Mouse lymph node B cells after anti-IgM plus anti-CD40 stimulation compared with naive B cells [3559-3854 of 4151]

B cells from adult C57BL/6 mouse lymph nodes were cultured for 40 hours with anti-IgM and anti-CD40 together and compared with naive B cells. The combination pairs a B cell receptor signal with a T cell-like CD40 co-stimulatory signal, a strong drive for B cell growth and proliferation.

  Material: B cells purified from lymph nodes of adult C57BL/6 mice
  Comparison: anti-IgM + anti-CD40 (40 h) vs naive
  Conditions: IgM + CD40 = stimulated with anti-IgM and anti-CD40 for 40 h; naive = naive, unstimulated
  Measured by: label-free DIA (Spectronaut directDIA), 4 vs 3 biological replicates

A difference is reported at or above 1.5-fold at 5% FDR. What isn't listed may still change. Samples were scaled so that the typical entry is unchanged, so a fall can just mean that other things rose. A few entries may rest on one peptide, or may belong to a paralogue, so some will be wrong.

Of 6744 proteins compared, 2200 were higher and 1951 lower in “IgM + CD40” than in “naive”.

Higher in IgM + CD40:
  Fkbp3 – Peptidyl-prolyl cis-trans isomerase FKBP3 | 1.8×, 4/4 agree
  Apobec3 – DNA dC->dU-editing enzyme APOBEC-3 | 1.8×, 4/4 agree
  Dynll2 – Dynein light chain 2, cytoplasmic | 1.8×, 4/4 agree
  Ppfia1 – B2Ppfia1 protein | 1.8×, 4/4 agree
  Gon4l – GON-4-like protein | 1.8×, 4/4 agree
  Eif4ebp2 – Eukaryotic translation initiation factor 4E-binding protein 2 | 1.8×, 4/4 agree
  B4galt1 – Beta-1,4-galactosyltransferase 1 | 1.8×, 4/4 agree
  Dnajc3 – DnaJ homolog subfamily C member 3 | 1.8×, 4/4 agree
  Vma22 – Vacuolar ATPase assembly protein VMA22 | 1.8×, 4/4 agree
  Ift22 – Intraflagellar transport protein 22 homolog | 1.8×, 4/4 agree
  Tent4b – Terminal nucleotidyltransferase 4B | 1.8×, 4/4 agree
  Tlk2 – Serine/threonine-protein kinase tousled-like 2 | 1.8×, 4/4 agree
  Nop16 – Nucleolar protein 16 | 1.8×, 4/4 agree
  Dlg1 – Disks large homolog 1 | 1.8×, 4/4 agree
  Lrpprc – Leucine-rich PPR motif-containing protein, mitochondrial | 1.8×, 4/4 agree
  C9orf72 – Guanine nucleotide exchange factor C9orf72 homolog | 1.8×, 3/3 agree
  Mettl16 – RNA N(6)-adenosine-methyltransferase METTL16 | 1.8×, 4/4 agree
  Mtx1 – Metaxin-1 | 1.8×, 4/4 agree
  Hspa4 – Heat shock 70 kDa protein 4 | 1.8×, 4/4 agree
  Polr2k – DNA-directed RNA polymerases I, II, and III subunit RPABC4 | 1.8×, 4/4 agree
  Irf2bp2 – Interferon regulatory factor 2-binding protein 2 | 1.8×, 4/4 agree
  Utp6 – U3 small nucleolar RNA-associated protein 6 homolog | 1.8×, 4/4 agree
  Psmc1 – 26S proteasome regulatory subunit 4 | 1.8×, 4/4 agree
  Rrp9 – U3 small nucleolar RNA-interacting protein 2 | 1.8×, 4/4 agree
  Vti1a – Vesicle transport through interaction with t-SNAREs homolog 1A | 1.8×, 4/4 agree
  Rpl22 – Large ribosomal subunit protein eL22 | 1.8×, 4/4 agree
  Arhgef2 – Rho guanine nucleotide exchange factor 2 | 1.8×, 4/4 agree
  Tln2 – Talin-2 | 1.8×, 4/4 agree
  Top3b – DNA topoisomerase 3-beta-1 | 1.8×, 4/4 agree
  Ccdc174 – Coiled-coil domain-containing protein 174 | 1.8×, 4/4 agree
  Wdr18 – WD repeat-containing protein 18 | 1.8×, 4/4 agree
  Dars2 – Aspartate--tRNA ligase, mitochondrial | 1.8×, 4/4 agree
  Lclat1 – Lysocardiolipin acyltransferase 1 | 1.8×, 4/4 agree
  Ubac1 – Ubiquitin-associated domain-containing protein 1 | 1.8×, 4/4 agree
  Tubb4b – Tubulin beta-4B chain | 1.8×, 4/4 agree
  Srsf6 – Serine/arginine-rich splicing factor 6 | 1.8×, 4/4 agree
  Nopchap1 – NOP protein chaperone 1 | 1.8×, 4/4 agree
  Pcyt1a – Choline-phosphate cytidylyltransferase A | 1.8×, 4/4 agree
  Gipc1 – PDZ domain-containing protein GIPC1 | 1.8×, 4/4 agree
  Ythdf3 – YTH domain-containing family protein 3 | 1.8×, 4/4 agree
  Commd8 – COMM domain-containing protein 8 | 1.8×, 4/4 agree
  Pdcd2 – Programmed cell death protein 2 | 1.8×, 4/4 agree
  Fam210a – Protein FAM210A | 1.8×, 4/4 agree
  Ddx50 – ATP-dependent RNA helicase DDX50 | 1.8×, 4/4 agree
  Dstn – Destrin | 1.8×, 4/4 agree
  Atp5me – ATP synthase F(0) complex subunit e, mitochondrial | 1.8×, 4/4 agree
  Mrps27 – Small ribosomal subunit protein mS27 | 1.8×, 4/4 agree
  Pus1 – Pseudouridylate synthase 1 homolog | 1.7×, 4/4 agree
  Etnk1 – Ethanolamine kinase 1 | 1.7×, 4/4 agree
  Pcyox1l – Prenylcysteine oxidase 1-like | 1.7×, 4/4 agree
  Bcap29 – B-cell receptor-associated protein 29 | 1.7×, 4/4 agree
  Psma5 – Proteasome subunit alpha type-5 | 1.7×, 4/4 agree
  Gpi – Glucose-6-phosphate isomerase | 1.7×, 4/4 agree
  Baz1a – Bromodomain adjacent to zinc finger domain protein 1A | 1.7×, 4/4 agree
  Aarsd1 – Alanyl-tRNA editing protein Aarsd1 | 1.7×, 4/4 agree
  Pdrg1 – p53 and DNA damage-regulated protein 1 | 1.7×, 4/4 agree
  Ifi211 – Interferon-activable protein 211 | 1.7×, 4/4 agree
  Rbm34 – RNA-binding protein 34 | 1.7×, 4/4 agree
  Ubr2 – E3 ubiquitin-protein ligase UBR2 | 1.7×, 4/4 agree
  Haus6 – Q6HAUS augmin-like complex, subunit 6 | 1.7×, 4/4 agree
  Eif3j1 – Eukaryotic translation initiation factor 3 subunit J-A | 1.7×, 4/4 agree
  Dnajc19 – Mitochondrial import inner membrane translocase subunit TIM14 | 1.7×, 4/4 agree
  Ehmt1 – Histone-lysine N-methyltransferase EHMT1 | 1.7×, 4/4 agree
  Smim26 – Q3Gene model 561, (NCBI) | 1.7×, 4/4 agree
  Tbrg1 – Transforming growth factor beta regulator 1 | 1.7×, 4/4 agree
  Usp9x – Ubiquitin carboxyl-terminal hydrolase 9X | 1.7×, 4/4 agree
  Gnl3l – Guanine nucleotide-binding protein-like 3-like protein | 1.7×, 4/4 agree
  Cfdp1 – Craniofacial development protein 1 | 1.7×, 4/4 agree
  Lcmt1 – A2Leucine carboxyl methyltransferase 1 | 1.7×, 4/4 agree
  Mydgf – Myeloid-derived growth factor | 1.7×, 4/4 agree
  Mcrip1 – Mapk-regulated corepressor-interacting protein 1 | 1.7×, 4/4 agree
  Skic2 – Superkiller complex protein 2 | 1.7×, 4/4 agree
  Efhd2 – EF-hand domain-containing protein D2 | 1.7×, 4/4 agree
  Tomm22 – Mitochondrial import receptor subunit TOM22 homolog | 1.7×, 4/4 agree
  Nln – Neurolysin, mitochondrial | 1.7×, 4/4 agree
  Nup88 – Nuclear pore complex protein Nup88 | 1.7×, 4/4 agree
  Ythdc2 – 3'-5' RNA helicase YTHDC2 | 1.7×, 4/4 agree
  Vma12 – Vacuolar ATPase assembly protein VMA12 | 1.7×, 4/4 agree
  Fntb – Protein farnesyltransferase subunit beta | 1.7×, 4/4 agree
  Ogt – UDP-N-acetylglucosamine--peptide N-acetylglucosaminyltransferase 110 kDa subunit | 1.7×, 4/4 agree
  Hmgn3 – High mobility group nucleosome-binding domain-containing protein 3 | 1.7×, 4/4 agree
  Znf622 – Cytoplasmic 60S subunit biogenesis factor ZNF622 | 1.7×, 4/4 agree
  Abitram – Protein Abitram | 1.7×, 4/4 agree
  Pfdn2 – Prefoldin subunit 2 | 1.7×, 4/4 agree
  Cul1 – Cullin-1 | 1.7×, 4/4 agree
  Acly – ATP-citrate synthase | 1.7×, 4/4 agree
  Ptpn18 – Tyrosine-protein phosphatase non-receptor type 18 | 1.7×, 4/4 agree
  Wdr46 – WD repeat-containing protein 46 | 1.7×, 4/4 agree
  Nup85 – Nuclear pore complex protein Nup85 | 1.7×, 4/4 agree
  Gm2a – Ganglioside GM2 activator | 1.7×, 4/4 agree
  Phf6 – PHD finger protein 6 | 1.7×, 4/4 agree
  P4hb – Protein disulfide-isomerase | 1.7×, 4/4 agree
  Fam3c – Protein FAM3C | 1.7×, 4/4 agree
  Qtrt2 – Queuine tRNA-ribosyltransferase accessory subunit 2 | 1.7×, 4/4 agree
  Zfand6 – AN1-type zinc finger protein 6 | 1.7×, 4/4 agree
  Ptges3 – Prostaglandin E synthase 3 | 1.7×, 4/4 agree
  Kdm4a – Lysine-specific demethylase 4A | 1.7×, 4/4 agree
  Slc4a7 – Sodium bicarbonate cotransporter 3 | 1.7×, 4/4 agree
  Adgre5 – Adhesion G protein-coupled receptor E5 | 1.7×, 4/4 agree
  Cyb5r4 – Cytochrome b5 reductase 4 | 1.7×, 4/4 agree
  Nup93 – Nuclear pore complex protein Nup93 | 1.7×, 4/4 agree
  Pepd – Xaa-Pro dipeptidase | 1.7×, 4/4 agree
  Fto – Alpha-ketoglutarate-dependent dioxygenase FTO | 1.7×, 4/4 agree
  Tsr1 – Pre-rRNA-processing protein TSR1 homolog | 1.7×, 4/4 agree
  Bzw1 – eIF5-mimic protein 2 | 1.7×, 4/4 agree
  Blnk – B-cell linker protein | 1.7×, 4/4 agree
  Lck – Proto-oncogene tyrosine-protein kinase LCK | 1.7×, 4/4 agree
  Emc6 – ER membrane protein complex subunit 6 | 1.7×, 4/4 agree
  Timm10 – Mitochondrial import inner membrane translocase subunit Tim10 | 1.7×, 4/4 agree
  Tfg – Q9PB1 domain-containing protein | 1.7×, 4/4 agree
  Adi1 – Acireductone dioxygenase | 1.7×, 4/4 agree
  Anapc5 – Anaphase-promoting complex subunit 5 | 1.7×, 4/4 agree
  Dcaf1 – DDB1- and CUL4-associated factor 1 | 1.7×, 4/4 agree
  Cers2 – Ceramide synthase 2 | 1.7×, 4/4 agree
  Coq5 – 2-methoxy-6-polyprenyl-1,4-benzoquinol methylase, mitochondrial | 1.7×, 4/4 agree
  Rnaseh2c – Ribonuclease H2 subunit C | 1.7×, 4/4 agree
  Hspa5 – Endoplasmic reticulum chaperone BiP | 1.7×, 4/4 agree
  Wdr6 – tRNA (34-2'-O)-methyltransferase regulator WDR6 | 1.7×, 4/4 agree
  Ptpra – Receptor-type tyrosine-protein phosphatase alpha | 1.7×, 4/4 agree
  Haus3 – HAUS augmin-like complex subunit 3 | 1.7×, 4/4 agree
  Timmdc1 – Complex I assembly factor TIMMDC1, mitochondrial | 1.7×, 4/4 agree
  Rfc1 – Replication factor C subunit 1 | 1.7×, 4/4 agree
  Ccdc124 – Coiled-coil domain-containing protein 124 | 1.7×, 4/4 agree
  Mrpl43 – Large ribosomal subunit protein mL43 | 1.7×, 4/4 agree
  Slc25a32 – Solute carrier family 25 member 32 | 1.7×, 4/4 agree
  Cetn3 – Centrin-3 | 1.7×, 4/4 agree
  Tnpo3 – Transportin-3 | 1.7×, 4/4 agree
  Kpna4 – Importin subunit alpha-3 | 1.7×, 4/4 agree
  Gle1 – mRNA export factor GLE1 | 1.7×, 4/4 agree
  Zdhhc5 – Palmitoyltransferase ZDHHC5 | 1.7×, 4/4 agree
  Naglu – Naglu | 1.7×, 4/4 agree
  Mrpl55 – Large ribosomal subunit protein mL55 | 1.7×, 4/4 agree
  Ddx5 – Probable ATP-dependent RNA helicase DDX5 | 1.7×, 4/4 agree
  Nub1 – NEDD8 ultimate buster 1 | 1.7×, 4/4 agree
  Grpel1 – GrpE protein homolog 1, mitochondrial | 1.7×, 4/4 agree
  Vcp – Transitional endoplasmic reticulum ATPase | 1.7×, 4/4 agree
  Nubpl – Iron-sulfur cluster transfer protein NUBPL | 1.7×, 4/4 agree
  Pole3 – DNA polymerase epsilon subunit 3 | 1.7×, 4/4 agree
  Gpn1 – GPN-loop GTPase 1 | 1.7×, 4/4 agree
  Polr1h – DNA-directed RNA polymerase I subunit RPA12 | 1.7×, 4/4 agree
  Cog7 – Conserved oligomeric Golgi complex subunit 7 | 1.7×, 4/4 agree
  Rrp1 – Ribosomal RNA processing protein 1 homolog A | 1.7×, 4/4 agree
  Ubfd1 – Ubiquitin domain-containing protein UBFD1 | 1.7×, 4/4 agree
  Cdk6 – Cyclin-dependent kinase 6 | 1.7×, 4/4 agree
  Ankzf1 – tRNA endonuclease ANKZF1 | 1.7×, 4/4 agree
  Cops7a – COP9 signalosome complex subunit 7a | 1.7×, 4/4 agree
  Smyd3 – Histone-lysine N-methyltransferase SMYD3 | 1.7×, 4/4 agree
  Dym – Dymeclin | 1.7×, 4/4 agree

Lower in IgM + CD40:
  Brd3 – Bromodomain-containing protein 3 | 1.7×, 4/4 agree
  Zmym2 – Zinc finger MYM-type protein 2 | 1.7×, 4/4 agree
  Spag9 – C-Jun-amino-terminal kinase-interacting protein 4 | 1.7×, 4/4 agree
  Pygm – Glycogen phosphorylase, muscle form | 1.7×, 4/4 agree
  Flad1 – FAD synthase | 1.7×, 4/4 agree
  Hnrnpul1 – Heterogeneous nuclear ribonucleoprotein U-like protein 1 | 1.7×, 4/4 agree
  Wdr82 – WD repeat-containing protein 82 | 1.7×, 4/4 agree
  Qrsl1 – Glutamyl-tRNA(Gln) amidotransferase subunit A, mitochondrial | 1.7×, 4/4 agree
  Iqgap3 – B9IQ motif containing GTPase activating protein 3 | 1.7×, 4/4 agree
  Cbl – E3 ubiquitin-protein ligase CBL | 1.7×, 4/4 agree
  Smc5 – Structural maintenance of chromosomes protein 5 | 1.7×, 4/4 agree
  Nek9 – Serine/threonine-protein kinase Nek9 | 1.7×, 4/4 agree
  Diaph1 – Protein diaphanous homolog 1 | 1.7×, 4/4 agree
  Ndufs5 – NADH dehydrogenase [ubiquinone] iron-sulfur protein 5 | 1.7×, 4/4 agree
  Erp29 – Endoplasmic reticulum resident protein 29 | 1.7×, 4/4 agree
  Scrn2 – Secernin-2 | 1.7×, 4/4 agree
  Ap1m1 – AP-1 complex subunit mu-1 | 1.7×, 4/4 agree
  Sbf1 – Myotubularin-related protein 5 | 1.7×, 4/4 agree
  Stim1 – Stromal interaction molecule 1 | 1.7×, 4/4 agree
  Phpt1 – 14 kDa phosphohistidine phosphatase | 1.7×, 4/4 agree
  Bet1 – BET1 homolog | 1.7×, 4/4 agree
  Stx7 – Syntaxin-7 | 1.7×, 4/4 agree
  Erlin2 – Erlin-2 | 1.7×, 4/4 agree
  Clint1 – Clathrin interactor 1 | 1.7×, 4/4 agree
  Fam3a – Protein FAM3A | 1.7×, 4/4 agree
  Ap4m1 – AP-4 complex subunit mu-1 | 1.7×, 4/4 agree
  Snap29 – Synaptosomal-associated protein 29 | 1.7×, 4/4 agree
  Mapk1 – Mitogen-activated protein kinase 1 | 1.7×, 4/4 agree
  Ccdc134 – Coiled-coil domain-containing protein 134 | 1.7×, 4/4 agree
  Kat6b – Histone acetyltransferase KAT6B | 1.7×, 4/4 agree
  Brox – BRO1 domain-containing protein BROX | 1.7×, 4/4 agree
  Snx12 – Sorting nexin-12 | 1.7×, 4/4 agree
  Ddrgk1 – DDRGK domain-containing protein 1 | 1.7×, 4/4 agree
  Gnpda1 – Glucosamine-6-phosphate deaminase 1 | 1.6×, 4/4 agree
  Nck1 – SH2/SH3 adapter protein Nck1 | 1.6×, 4/4 agree
  Trnt1 – CCA tRNA nucleotidyltransferase 1, mitochondrial | 1.6×, 4/4 agree
  Snx5 – Sorting nexin-5 | 1.6×, 4/4 agree
  Retreg3 – Reticulophagy regulator 3 | 1.6×, 4/4 agree
  Tbcel – Tubulin-specific chaperone cofactor E-like protein | 1.6×, 4/4 agree
  Sart3 – Spliceosome associated factor 3, U4/U6 recycling protein | 1.6×, 4/4 agree
  Tpm3 – Tropomyosin alpha-3 chain | 1.6×, 4/4 agree
  Igkv5-48 – Immunoglobulin kappa variable 5-48 | 1.6×, 4/4 agree
  mt-Co3 – Cytochrome c oxidase subunit 3 | 1.6×, 4/4 agree
  Rubcnl – Protein associated with UVRAG as autophagy enhancer | 1.6×, 4/4 agree
  Actr3 – Actin-related protein 3 | 1.6×, 4/4 agree
  Pts – 6-pyruvoyl tetrahydrobiopterin synthase | 1.6×, 4/4 agree
  Phrf1 – PHD and RING finger domain-containing protein 1 | 1.6×, 4/4 agree
  Zcchc8 – Zinc finger CCHC domain-containing protein 8 | 1.6×, 4/4 agree
  Auh – Methylglutaconyl-CoA hydratase, mitochondrial | 1.6×, 4/4 agree
  Ada – Adenosine deaminase | 1.6×, 4/4 agree
  Anp32a – Acidic leucine-rich nuclear phosphoprotein 32 family member A | 1.6×, 4/4 agree
  Sumo3 – Small ubiquitin-related modifier 3 | 1.6×, 4/4 agree
  Lcp1 – Plastin-2 | 1.6×, 4/4 agree
  Smarce1 – SWI/SNF-related matrix-associated actin-dependent regulator of chromatin subfamily E member 1 | 1.6×, 4/4 agree
  Vps35l – VPS35 endosomal protein-sorting factor-like | 1.6×, 4/4 agree
  Nedd9 – Enhancer of filamentation 1 | 1.6×, 4/4 agree
  Brd4 – Bromodomain-containing protein 4 | 1.6×, 4/4 agree
  Kdm6a – Lysine-specific demethylase 6A | 1.6×, 4/4 agree
  Scamp2 – Secretory carrier-associated membrane protein 2 | 1.6×, 4/4 agree
  Rps6ka3 – Ribosomal protein S6 kinase alpha-3 | 1.6×, 4/4 agree
  Upf2 – Regulator of nonsense transcripts 2 | 1.6×, 4/4 agree
  Ube2v2 – Ubiquitin-conjugating enzyme E2 variant 2 | 1.6×, 4/4 agree
  Lax1 – Lymphocyte transmembrane adapter 1 | 1.6×, 2/2 agree
  Gtf3c4 – General transcription factor 3C polypeptide 4 | 1.6×, 4/4 agree
  Arhgap30 – Rho GTPase-activating protein 30 | 1.6×, 4/4 agree
  Bcl2l13 – Bcl-2-like protein 13 | 1.6×, 4/4 agree
  Trappc10 – Trafficking protein particle complex subunit 10 | 1.6×, 4/4 agree
  Yy1 – Transcriptional repressor protein YY1 | 1.6×, 4/4 agree
  Mlec – Malectin | 1.6×, 4/4 agree
  Recql – ATP-dependent DNA helicase Q1 | 1.6×, 4/4 agree
  Cs – Citrate synthase, mitochondrial | 1.6×, 4/4 agree
  D3Ertd751e – UPF0462 protein C4orf33 homolog | 1.6×, 4/4 agree
  Znf771 – Zinc finger protein 771 | 1.6×, 4/4 agree
  Tank – TRAF family member-associated NF-kappa-B activator | 1.6×, 4/4 agree
  Cep192 – E9Q4Centrosomal protein 192 | 1.6×, 4/4 agree
  Pmm2 – Phosphomannomutase 2 | 1.6×, 4/4 agree
  Mau2 – MAU2 chromatid cohesion factor homolog | 1.6×, 4/4 agree
  Ash2l – Set1/Ash2 histone methyltransferase complex subunit ASH2 | 1.6×, 4/4 agree
  Tra2b – Transformer-2 protein homolog beta | 1.6×, 4/4 agree
  Camk2g – Calcium/calmodulin-dependent protein kinase type II subunit gamma | 1.6×, 4/4 agree
  Khnyn – Protein KHNYN | 1.6×, 4/4 agree
  Pccb – Propionyl-CoA carboxylase beta chain, mitochondrial | 1.6×, 4/4 agree
  Dctn2 – Dynactin subunit 2 | 1.6×, 4/4 agree
  Msh3 – DNA mismatch repair protein Msh3 | 1.6×, 4/4 agree
  Ncoa6 – Nuclear receptor coactivator 6 | 1.6×, 4/4 agree
  Tkt – Transketolase | 1.6×, 4/4 agree
  Acot13 – Acyl-coenzyme A thioesterase 13 | 1.6×, 4/4 agree
  Fdxr – NADPH:adrenodoxin oxidoreductase, mitochondrial | 1.6×, 4/4 agree
  Mob1b – MOB kinase activator 1B | 1.6×, 4/4 agree
  Purb – Transcriptional regulator protein Pur-beta | 1.6×, 4/4 agree
  Ubap1 – Ubiquitin-associated protein 1 | 1.6×, 4/4 agree
  Golga3 – Golgin subfamily A member 3 | 1.6×, 4/4 agree
  Lrba – Lipopolysaccharide-responsive and beige-like anchor protein | 1.6×, 4/4 agree
  Ephb2 – Ephrin type-B receptor 2 | 1.6×, 4/4 agree
  Cox6c – Cytochrome c oxidase subunit 6C | 1.6×, 4/4 agree
  Golga4 – Golgin subfamily A member 4 | 1.6×, 4/4 agree
  Tbc1d5 – TBC1 domain family member 5 | 1.6×, 4/4 agree
  Rab3gap1 – Rab3 GTPase-activating protein catalytic subunit | 1.6×, 4/4 agree
  Ppm1d – Protein phosphatase 1D | 1.6×, 4/4 agree
  Cdc42 – Cell division control protein 42 homolog | 1.6×, 4/4 agree
  Mindy2 – Ubiquitin carboxyl-terminal hydrolase MINDY-2 | 1.6×, 4/4 agree
  Pygb – Glycogen phosphorylase, brain form | 1.6×, 4/4 agree
  Ufl1 – E3 UFM1-protein ligase 1 | 1.6×, 4/4 agree
  Usf2 – Upstream stimulatory factor 2 | 1.6×, 4/4 agree
  Arid1a – AT-rich interactive domain-containing protein 1A | 1.6×, 4/4 agree
  Phf8 – Histone lysine demethylase PHF8 | 1.6×, 4/4 agree
  Mef2a – Myocyte-specific enhancer factor 2A | 1.6×, 4/4 agree
  Apbb1ip – Amyloid beta A4 precursor protein-binding family B member 1-interacting protein | 1.6×, 4/4 agree
  Fam76b – Protein FAM76B | 1.6×, 4/4 agree
  Casp8 – Caspase-8 | 1.6×, 4/4 agree
  Ndufa6 – NADH dehydrogenase [ubiquinone] 1 alpha subcomplex subunit 6 | 1.6×, 4/4 agree
  Bloc1s3 – Biogenesis of lysosome-related organelles complex 1 subunit 3 | 1.6×, 4/4 agree
  Yeats4 – YEATS domain-containing protein 4 | 1.6×, 4/4 agree
  Cltb – Clathrin light chain B | 1.6×, 4/4 agree
  Mzt2 – Mitotic-spindle organizing protein 2 | 1.6×, 4/4 agree
  Chfr – E3 ubiquitin-protein ligase CHFR | 1.6×, 4/4 agree
  Adap1 – E9ArfGAP with dual PH domains 1 | 1.6×, 4/4 agree
  Pym1 – Partner of Y14 and mago | 1.6×, 4/4 agree
  Tubgcp2 – Gamma-tubulin complex component 2 | 1.6×, 4/4 agree
  Otulin – Ubiquitin thioesterase otulin | 1.6×, 4/4 agree
  Fcrl1 – Fc receptor-like protein 1 | 1.6×, 4/4 agree
  Sec16a – Protein transport protein Sec16A | 1.6×, 4/4 agree
  Suds3 – Sin3 histone deacetylase corepressor complex component SDS3 | 1.6×, 4/4 agree
  P03976 – Ig kappa chain V-II region 17S29.1 | 1.6×, 4/4 agree
  Gstt2 – Glutathione S-transferase theta-2 | 1.6×, 4/4 agree
  Ntpcr – Cancer-related nucleoside-triphosphatase homolog | 1.6×, 4/4 agree
  Ctbp1 – C-terminal-binding protein 1 | 1.6×, 4/4 agree
  Akap11 – E9A kinase (PRKA) anchor protein 11 | 1.6×, 4/4 agree
  Bud23 – 18S rRNA (guanine-N(7))-methyltransferase | 1.6×, 4/4 agree
  Stxbp3 – Syntaxin-binding protein 3 | 1.6×, 4/4 agree
  Cep41 – Centrosomal protein of 41 kDa | 1.6×, 4/4 agree
  Gss – Glutathione synthetase | 1.6×, 4/4 agree
  Tut4 – Terminal uridylyltransferase 4 | 1.6×, 4/4 agree
  Pigo – GPI ethanolamine phosphate transferase 3, catalytic subunit | 1.6×, 4/4 agree
  Cat – Catalase | 1.6×, 4/4 agree
  Trappc2l – Trafficking protein particle complex subunit 2-like protein | 1.6×, 4/4 agree
  Lemd3 – Inner nuclear membrane protein Man1 | 1.6×, 4/4 agree
  Slc35a3 – UDP-N-acetylglucosamine transporter | 1.6×, 3/3 agree
  Mitd1 – MIT domain-containing protein 1 | 1.6×, 4/4 agree
  Wdr83 – WD repeat domain-containing protein 83 | 1.6×, 4/4 agree
  Stx4 – Syntaxin-4 | 1.6×, 4/4 agree
  Pcbp3 – Poly(rC)-binding protein 3 | 1.6×, 3/3 agree
  Ndufa4 – Cytochrome c oxidase subunit NDUFA4 | 1.6×, 4/4 agree
  Parp2 – Poly [ADP-ribose] polymerase 2 | 1.6×, 4/4 agree
  Arih2 – E3 ubiquitin-protein ligase ARIH2 | 1.6×, 4/4 agree
  Bcl10 – B-cell lymphoma/leukemia 10 | 1.6×, 4/4 agree
  Map3k1 – Mitogen-activated protein kinase kinase kinase 1 | 1.6×, 4/4 agree
  Med12 – Mediator of RNA polymerase II transcription subunit 12 | 1.6×, 4/4 agree